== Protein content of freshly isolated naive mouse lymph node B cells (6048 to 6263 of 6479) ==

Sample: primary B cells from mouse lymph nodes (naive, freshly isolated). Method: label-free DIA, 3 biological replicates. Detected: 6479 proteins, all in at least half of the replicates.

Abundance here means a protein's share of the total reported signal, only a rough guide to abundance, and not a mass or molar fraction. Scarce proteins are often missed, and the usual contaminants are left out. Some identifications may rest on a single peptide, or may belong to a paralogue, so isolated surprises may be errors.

Transmembrane protein 71 (Tmem71): 0.83 ppm; Protein SREK1IP1 (Srek1ip1): 0.83 ppm; GDP-fucose protein O-fucosyltransferase 4 (Fut11): 0.83 ppm; Inactive tyrosine-protein kinase PRAG1 (Prag1): 0.83 ppm; Zinc finger matrin-type protein 5 (Zmat5): 0.83 ppm; Dual specificity protein kinase CLK1 (Clk1): 0.82 ppm; Deoxyhypusine hydroxylase (Dohh): 0.82 ppm; E3 ubiquitin-protein ligase TRAF7 (Traf7): 0.82 ppm; Fibrinogen beta chain (Fgb): 0.82 ppm; E9NKAP domain containing 1 (Nkapd1): 0.82 ppm; GTPase IMAP family member 3 (Gimap3): 0.82 ppm; Man(5)GlcNAc(2)-PP-dolichol translocation protein RFT1 (Rft1): 0.82 ppm; Cytochrome c oxidase subunit 6A1, mitochondrial (Cox6a1): 0.82 ppm; B7TatD DNase domain containing 2 (Tatdn2): 0.82 ppm; Transcription initiation factor TFIID subunit 13 (Taf13): 0.82 ppm; Bone marrow stromal antigen 2 (Bst2): 0.81 ppm; OTU domain-containing protein 1 (Otud1): 0.81 ppm; Ig heavy chain V region MOPC 47A (P01786): 0.81 ppm.
Centrosomal protein of 76 kDa (Cep76): 0.8 ppm; Putative Polycomb group protein ASXL2 (Asxl2): 0.8 ppm; Protein FAM210A (Fam210a): 0.8 ppm; Katanin p60 ATPase-containing subunit A1 (Katna1): 0.8 ppm; DnaJ homolog subfamily B member 12 (Dnajb12): 0.8 ppm; Leptin receptor gene-related protein (Leprot): 0.79 ppm; Kelch-like protein 9 (Klhl9): 0.79 ppm; ATR-interacting protein (Atrip): 0.79 ppm; SAYSvFN domain-containing protein 1 (Saysd1): 0.79 ppm; Acyl-CoA-binding domain-containing protein 6 (Acbd6): 0.79 ppm; Zinc finger protein 691 (Znf691): 0.79 ppm; Probable RNA/DNA demethylase ALKBH6 (Alkbh6): 0.78 ppm; U11/U12 small nuclear ribonucleoprotein 48 kDa protein (Snrnp48): 0.78 ppm; Succinate dehydrogenase assembly factor 1, mitochondrial (Sdhaf1): 0.78 ppm; Polycomb group RING finger protein 6 (Pcgf6): 0.78 ppm; Zinc finger CCCH domain-containing protein 6 (Zc3h6): 0.77 ppm; Peroxynitrite isomerase THAP4 (Thap4): 0.77 ppm; Casein kinase I isoform gamma-1 (Csnk1g1): 0.77 ppm.
Transmembrane protein 186 (Tmem186): 0.77 ppm; DCN1-like protein 2 (Dcun1d2): 0.76 ppm; Glycine cleavage system H protein, mitochondrial (Gcsh): 0.76 ppm; Myelin basic protein (Mbp): 0.76 ppm; Lipoyl amidotransferase LIPT1, mitochondrial (Lipt1): 0.76 ppm; RE1-silencing transcription factor (Rest): 0.76 ppm; Metallothionein-2 (Mt2): 0.76 ppm; Homocysteine-responsive endoplasmic reticulum-resident ubiquitin-like domain member 1 protein (Herpud1): 0.76 ppm; Phosphatidylserine synthase 2 (Ptdss2): 0.75 ppm; N-alpha-acetyltransferase 11 (Naa11): 0.75 ppm; Raftlin-2 (Rftn2): 0.75 ppm; GTP-binding protein 10 (Gtpbp10): 0.75 ppm; AP-4 complex subunit sigma-1 (Ap4s1): 0.75 ppm; Protein phosphatase 1 regulatory inhibitor subunit 16B (Ppp1r16b): 0.75 ppm; Dyslexia-associated protein KIAA0319-like protein (Kiaa0319l): 0.75 ppm; Cytospin-A (Specc1l): 0.75 ppm; Manganese-dependent ADP-ribose/CDP-alcohol diphosphatase (Adprm): 0.74 ppm; Phosphatidylinositol 3-kinase regulatory subunit beta (Pik3r2): 0.74 ppm.
Programmed cell death protein 2-like (Pdcd2l): 0.74 ppm; Zinc finger protein 513 (Znf513): 0.73 ppm; Ig heavy chain V region RF (P18524): 0.73 ppm; Vesicle-associated membrane protein 5 (Vamp5): 0.73 ppm; Transcription factor 12 (Tcf12): 0.73 ppm; Torsin-4A (Tor4a): 0.73 ppm; ER lumen protein-retaining receptor 2 (Kdelr2): 0.73 ppm; Probable fibrosin-1 (Fbrs): 0.73 ppm; Gamma-secretase subunit APH-1A (Aph1a): 0.73 ppm; A2A7Zinc finger, MYM domain containing 1 (Zmym1): 0.73 ppm; RING finger and SPRY domain-containing protein 1 (Rspry1): 0.73 ppm; Methionine synthase reductase (Mtrr): 0.72 ppm; DNA excision repair protein ERCC-6 (Ercc6): 0.72 ppm; Peroxisomal targeting signal 2 receptor (Pex7): 0.71 ppm; Centromere protein Q (Cenpq): 0.71 ppm; Early estrogen-induced gene 1 protein (Eeig1): 0.7 ppm; Protein Smaug homolog 2 (Samd4b): 0.7 ppm; Peroxisomal coenzyme A diphosphatase NUDT7 (Nudt7): 0.7 ppm.
Divergent protein kinase domain 1A (Dipk1a): 0.7 ppm; Mediator of RNA polymerase II transcription subunit 11 (Med11): 0.7 ppm; Protein FAM234A (Fam234a): 0.69 ppm; Golgi pH regulator (Gpr89): 0.69 ppm; Ceramide synthase 4 (Cers4): 0.69 ppm; CCAAT/enhancer-binding protein gamma (Cebpg): 0.69 ppm; Torsin-1A-interacting protein 2 (Tor1aip2): 0.69 ppm; Atypical kinase COQ8B, mitochondrial (Coq8b): 0.69 ppm; Son of sevenless homolog 2 (Sos2): 0.68 ppm; Serine/threonine-protein kinase PAK 3 (Pak3): 0.68 ppm; Protein SLX4IP (Slx4ip): 0.68 ppm; TELO2-interacting protein 2 (Tti2): 0.68 ppm; E3 ubiquitin-protein ligase rififylin (Rffl): 0.68 ppm; NHL repeat-containing protein 3 (Nhlrc3): 0.68 ppm; Neurotrophin receptor-interacting factor 1 (Nrif1): 0.68 ppm; Octanoyl-[acyl-carrier-protein]:protein N-octanoyltransferase LIPT2, mitochondrial (Lipt2): 0.68 ppm; Stannin (Snn): 0.68 ppm; Breakpoint cluster region protein (Bcr): 0.67 ppm.
Apoptosis-resistant E3 ubiquitin protein ligase 1 (Arel1): 0.67 ppm; Membrane protein BRI3 (Bri3): 0.67 ppm; KICSTOR complex protein ITFG2 (Itfg2): 0.67 ppm; Arfaptin-2 (Arfip2): 0.66 ppm; D-2-hydroxyglutarate dehydrogenase, mitochondrial (D2hgdh): 0.66 ppm; G/T mismatch-specific thymine DNA glycosylase (Tdg): 0.66 ppm; Protein EVI2A (Evi2a): 0.66 ppm; Protein rogdi homolog (Rogdi): 0.66 ppm; Ig kappa chain V-II region 17S29.1 (P03976): 0.66 ppm; Small ribosomal subunit protein mS38 (Aurkaip1): 0.66 ppm; RNA 5'-monophosphate methyltransferase (Bcdin3d): 0.66 ppm; Rhombotin-2 (Lmo2): 0.66 ppm; E3 ubiquitin-protein ligase RNF6 (Rnf6): 0.65 ppm; Cannabinoid receptor 2 (Cnr2): 0.65 ppm; ATP synthase subunit s, mitochondrial (Dmac2l): 0.65 ppm; SID1 transmembrane family member 1 (Sidt1): 0.65 ppm; Constitutive coactivator of peroxisome proliferator-activated receptor gamma (Fam120b): 0.65 ppm; HEAT repeat-containing protein 5A (Heatr5a): 0.65 ppm.
NLR family member X1 (Nlrx1): 0.64 ppm; Nuclear envelope phosphatase-regulatory subunit 1 (Cnep1r1): 0.64 ppm; Ras GTPase-activating-like protein IQGAP2 (Iqgap2): 0.64 ppm; Trichoplein keratin filament-binding protein (Tchp): 0.64 ppm; Fibromodulin (Fmod): 0.64 ppm; Exonuclease 3'-5' domain-containing protein 2 (Exd2): 0.64 ppm; Ankyrin repeat and IBR domain-containing protein 1 (Ankib1): 0.64 ppm; ORM1-like protein 1 (Ormdl1): 0.64 ppm; Zinc finger protein 335 (Znf335): 0.63 ppm; Protein CLEC16A (Clec16a): 0.63 ppm; Casein kinase I isoform gamma-2 (Csnk1g2): 0.63 ppm; Vesicle-trafficking protein SEC22a (Sec22a): 0.63 ppm; Ragulator complex protein LAMTOR5 (Lamtor5): 0.63 ppm; Protein moonraker (Kiaa0753): 0.63 ppm; RCC1 and BTB domain-containing protein 1 (Rcbtb1): 0.63 ppm; PHD finger protein 21A (Phf21a): 0.63 ppm; Ig heavy chain V region 5-84 (P18525): 0.62 ppm; Spermatogenesis-associated protein 6 (Spata6): 0.62 ppm.
C-Jun-amino-terminal kinase-interacting protein 3 (Mapk8ip3): 0.62 ppm; Zinc finger and BTB domain-containing protein 17 (Zbtb17): 0.62 ppm; Glutathione S-transferase Mu 4 (Gstm4): 0.62 ppm; Chromobox protein homolog 6 (Cbx6): 0.62 ppm; Grancalcin (Gca): 0.61 ppm; Chondroitin sulfate N-acetylgalactosaminyltransferase 2 (Csgalnact2): 0.61 ppm; Ras-related protein Rab-31 (Rab31): 0.61 ppm; Guanine nucleotide exchange factor subunit RIC1 (Ric1): 0.61 ppm; Transcription factor ETV6 (Etv6): 0.6 ppm; DNA excision repair protein ERCC-6-like (Ercc6l): 0.6 ppm; Distal membrane-arm assembly complex protein 1 (Dmac1): 0.59 ppm; BCL2/adenovirus E1B 19 kDa protein-interacting protein 3-like (Bnip3l): 0.59 ppm; Formin-like protein 3 (Fmnl3): 0.59 ppm; Alpha-ketoglutarate-dependent dioxygenase alkB homolog 4 (Alkbh4): 0.58 ppm; Signaling threshold-regulating transmembrane adapter 1 (Sit1): 0.58 ppm; CMP-N-acetylneuraminate-beta-galactosamide-alpha-2,3-sialyltransferase 1 (St3gal1): 0.58 ppm; Transmembrane protein 39B (Tmem39b): 0.57 ppm; Essential MCU regulator, mitochondrial (Smdt1): 0.57 ppm.
F-box only protein 50 (Nccrp1): 0.57 ppm; N-alpha-acetyltransferase 38, NatC auxiliary subunit (Naa38): 0.57 ppm; Serine/threonine-protein kinase DCLK1 (Dclk1): 0.56 ppm; Alpha-globin transcription factor CP2 (Tfcp2): 0.56 ppm; Protein FAM204A (Fam204a): 0.56 ppm; Zinc finger protein with KRAB and SCAN domains 3 (Zkscan3): 0.56 ppm; Proton-coupled zinc antiporter SLC30A1 (Slc30a1): 0.56 ppm; Sphingosine 1-phosphate receptor 4 (S1pr4): 0.55 ppm; F-box/SPRY domain-containing protein 1 (Fbxo45): 0.55 ppm; F-box only protein 11 (Fbxo11): 0.55 ppm; Erythroid differentiation-related factor 1 (Edrf1): 0.55 ppm; T-lymphocyte activation antigen CD86 (Cd86): 0.54 ppm; Magnesium transporter MRS2 homolog, mitochondrial (Mrs2): 0.54 ppm; Integrin alpha-6 (Itga6): 0.54 ppm; Urokinase plasminogen activator surface receptor (Plaur): 0.53 ppm; E3 ubiquitin-protein ligase RNF185 (Rnf185): 0.53 ppm; Transmembrane protein 50B (Tmem50b): 0.53 ppm; StAR-related lipid transfer protein 4 (Stard4): 0.53 ppm.
Sterol regulatory element-binding protein cleavage-activating protein (Scap): 0.53 ppm; Large ribosomal subunit protein mL42 (Mrpl42): 0.52 ppm; Anaphase-promoting complex subunit 10 (Anapc10): 0.52 ppm; Zinc finger protein 26 (Zfp26): 0.52 ppm; Solute carrier family 25 member 16 (Slc25a16): 0.52 ppm; Uncharacterized protein C3orf38 homolog (Q3TTL0): 0.52 ppm; B9R3hdm1 protein (R3hdm1): 0.52 ppm; Lysine-specific demethylase 5C (Kdm5c): 0.52 ppm; Bifunctional peptidase and arginyl-hydroxylase JMJD5 (Kdm8): 0.51 ppm; A0A1L1Solute carrier family 37 (glucose-6-phosphate transporter), member 4 (Slc37a4): 0.51 ppm; Secreted frizzled-related protein 5 (Sfrp5): 0.51 ppm; E9Non-SMC condensin I complex, subunit G (Ncapg): 0.51 ppm; CD83 antigen (Cd83): 0.51 ppm; Choline transporter-like protein 1 (Slc44a1): 0.51 ppm; Phytanoyl-CoA dioxygenase, peroxisomal (Phyh): 0.51 ppm; GPN-loop GTPase 2 (Gpn2): 0.5 ppm; Uncharacterized protein C9orf40 homolog (Q8VCE4): 0.5 ppm; Transient receptor potential cation channel subfamily M member 7 (Trpm7): 0.5 ppm.
tRNA pseudouridine synthase-like 1 (Pusl1): 0.49 ppm; TLE family member 5 (Tle5): 0.49 ppm; Zinc finger protein Pegasus (Ikzf5): 0.49 ppm; Proline and serine-rich protein 1 (Proser1): 0.49 ppm; N-lysine methyltransferase SETD6 (Setd6): 0.49 ppm; E3 ubiquitin-protein ligase CHFR (Chfr): 0.49 ppm; E3 ubiquitin-protein ligase RNF146 (Rnf146): 0.49 ppm; Transcription cofactor vestigial-like protein 4 (Vgll4): 0.49 ppm; U7 snRNA-associated Sm-like protein LSm11 (Lsm11): 0.48 ppm; Optineurin (Optn): 0.48 ppm; Ufm1-specific protease 1 (Ufsp1): 0.48 ppm; Protein POF1B (Pof1b): 0.48 ppm; Pecanex-like protein 3 (Pcnx3): 0.48 ppm; N-acetylneuraminate (7)9-O-acetyltransferase (Casd1): 0.47 ppm; Outer dynein arm-docking complex subunit 3 (ODAD3): 0.47 ppm; PR domain zinc finger protein 15 (Prdm15): 0.47 ppm; tRNA (cytosine(38)-C(5))-methyltransferase (Trdmt1): 0.47 ppm; Sterol regulatory element-binding protein 2 (Srebf2): 0.46 ppm.
E3 SUMO-protein ligase EGR2 (Egr2): 0.46 ppm; Ceramide glucosyltransferase (Ugcg): 0.45 ppm; Protein SHQ1 homolog (Shq1): 0.45 ppm; Deformed epidermal autoregulatory factor 1 homolog (Deaf1): 0.45 ppm; Type 2 phosphatidylinositol 4,5-bisphosphate 4-phosphatase (Pip4p2): 0.45 ppm; Distal membrane-arm assembly complex protein 2 (Dmac2): 0.45 ppm; Q2CHCH domain-containing protein (Chchd10): 0.45 ppm; Myoneurin (Mynn): 0.45 ppm; Chromodomain-helicase-DNA-binding protein 6 (Chd6): 0.44 ppm; Transmembrane protein 128 (Tmem128): 0.44 ppm; ELL-associated factor 1 (Eaf1): 0.44 ppm; N6-Methyl-AMP deaminase (Mapda): 0.44 ppm; Acetyl-coenzyme A transporter 1 (Slc33a1): 0.44 ppm; PH domain leucine-rich repeat-containing protein phosphatase 2 (Phlpp2): 0.43 ppm; Complement decay-accelerating factor transmembrane isoform (Cd55b): 0.43 ppm; Lysosomal dipeptide transporter MFSD1 (Mfsd1): 0.43 ppm; E3 ubiquitin-protein ligase TRIM35 (Trim35): 0.43 ppm; LysM and putative peptidoglycan-binding domain-containing protein 1 (Lysmd1): 0.43 ppm.